NOSTRIN (Nitric oxide synthase trafficking), Sus scrofa

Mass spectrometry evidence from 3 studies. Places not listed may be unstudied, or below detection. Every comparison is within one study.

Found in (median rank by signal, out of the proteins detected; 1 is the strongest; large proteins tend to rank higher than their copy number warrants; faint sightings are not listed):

duodenum: #1400 of 3500 (1 study)
stomach fundus: #1200 of 2400 (1 study)
glomerulus: #920 of 1400 (1 study)
cecum: #1700 of 3500 (1 study)
lung: #2800 of 6100 (1 study)